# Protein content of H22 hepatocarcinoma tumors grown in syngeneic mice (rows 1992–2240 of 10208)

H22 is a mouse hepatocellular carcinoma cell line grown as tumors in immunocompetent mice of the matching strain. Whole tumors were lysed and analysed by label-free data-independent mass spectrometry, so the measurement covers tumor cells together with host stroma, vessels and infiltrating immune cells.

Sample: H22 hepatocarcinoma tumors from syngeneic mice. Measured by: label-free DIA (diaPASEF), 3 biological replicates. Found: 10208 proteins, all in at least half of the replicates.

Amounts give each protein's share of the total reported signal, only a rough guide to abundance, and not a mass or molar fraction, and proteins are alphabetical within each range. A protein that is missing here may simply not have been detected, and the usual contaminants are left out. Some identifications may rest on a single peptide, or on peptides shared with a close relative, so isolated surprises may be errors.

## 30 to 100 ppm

- Aarsd1
- Abcb10
- Acot13
- Acot8
- Adgrf5
- Agpat2
- Aip
- Ak1
- Akr7a2
- Ankrd17
- Ap3b1
- Ap3m1
- Arap1
- Arfip1
- Arglu1
- Arhgef2
- Arhgef25
- Armc1
- Asl
- Atg7
- Atp6ap1
- Atpaf1
- Baiap2
- Basp1
- Brcc3dc
- C8a
- C9
- Cab39
- Camk4
- Cast
- Cbfb
- Cbr2
- Ccar2
- Cd14
- Cdk2
- Cenpa
- Chd4
- Clpx
- Clybl
- Cmtm7
- Cmtr1
- Cnpy4
- Col3a1
- Cops6
- Cops7a
- Coq7
- Coq9
- Coro7
- Cpsf1
- Cpt1a
- Csnk1a1
- Ctnnbl1
- Cyba
- Dctn1
- Dcun1d4
- Ddah1
- Ddi2
- Denr
- Dhx8
- Dkc1
- Dnaaf5
- Dnajb6
- Dnajc11
- Dpm3
- Drg1
- Dtd1
- Dtymk
- Ebna1bp2
- Emc8
- Emg1
- Endod1
- Eppk1
- Eps15
- Eps8
- Ercc3
- Esf1
- Exosc3
- Exosc4
- Exosc9
- Fabp5
- FAM120A
- Fam20a
- Fam98a
- Fnbp4
- Fpr2
- Frg1
- Galnt2
- Gatd3
- Gcat
- Gclm
- Glmp
- Glrx5
- Gna11
- Gspt2
- Gtf2f1
- Gtpbp1
- H2-Eb1
- H3-5
- H6pd
- Hagh
- Hdgf
- Igbp1
- Itpa
- Itsn2
- Jagn1
- Kiaa2013
- Kif2a
- Kif2c
- Klrg2
- Kpna1
- Kpna4
- Lamp2
- Larp4
- Lemd2
- Lrpap1
- Lypla2
- Manba
- Map2k1
- Mbl1
- Mbnl2
- Mecr
- Med12l
- Mesd
- Mfsd10
- Mien1
- Mix23
- Morf4l2
- Mrpl21
- Mrps22
- Mrps27
- Mrps34
- Mrps5
- Mrps6
- Mrps9
- Mup18/Mup6/Mup11
- Ncbp1
- Ncoa5
- Ndufb8
- Nelfb
- Nif3l1
- Nip7
- Nktr
- Nmral1
- Nol11
- Nop14
- Nup160
- Nup54
- Nxf1
- Ogfod3
- Ostf1
- Otud4
- P01671 – Ig kappa chain V-III region PC 7175
- P01786 – Ig heavy chain V region MOPC 47A
- P10404 – MLV-related proviral Env polyprotein
- Pcmt1
- Pepd
- Phpt1
- Plbd2
- Plin2
- Plscr1
- Pnn
- Polr2b
- Polr2h
- Ppp3ca
- Ppt1
- Proz
- Prpf38a
- Prune1
- Psmb9
- Ptbp2
- Ptges
- Pum3
- Pwp1
- Q3UE31 – Uncharacterized protein KIAA0930 homolog
- Rab43
- Rab4b
- Rai14
- Raver1
- Rbfox2
- Rbm26
- Rbms2
- Rbp1
- Rfc2
- Rfc4
- Rhox5
- Rpa2
- Rpp30
- Rras
- Rrs1
- RTRAF
- Saa4
- Safb2
- Scamp2
- Scpep1
- Serpinb11
- Slc25a20
- Slc30a4
- Slc30a7
- Smarca2
- Sms
- Snap23
- Snrpc
- Snw1
- Snx27
- Spag7
- Sptlc1
- Sptlc2
- Src
- Stam
- Stk24
- Stk4
- Strn
- Stt3b
- Swap70
- Tbc1d15
- Tbc1d17
- Tbrg4
- Thumpd1
- Tial1
- Timm13
- Timm44
- Tmem161b
- Tmem258
- Tmx3
- Tomm6
- Trex1
- Trim25
- Triobp
- Ttc4
- Tuba4a
- Tubb4a
- Txndc9
- Uba6
- Ubap2
- Ube2e1
- Ublcp1
- Ufc1
- Unc119b
- Uqcc2
- Usp4
- Usp7
- Wasf2
- Xpo7
- Yipf5
- Yme1l1
- Zbp1
- Zc3h11a
- Zcchc9
- Zpr1